Yersinia pestis purF (Amidophosphoribosyltransferase)

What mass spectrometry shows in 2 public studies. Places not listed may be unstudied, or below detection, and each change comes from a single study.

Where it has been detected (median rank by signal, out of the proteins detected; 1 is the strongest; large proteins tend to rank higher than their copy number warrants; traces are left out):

- cultured cells: no. 480 of 1600 (1 study)
- flea proventriculus (Yersinia pestis with Xenopsylla cheopis): no. 490 of 1300 (1 study)

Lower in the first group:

- Yersinia pestis KIM10+ grown in LB broth at 37 °C to mid-exponential phase; hdfR deletion vs wild type, grown at 37 °C: 1.8x (n=5)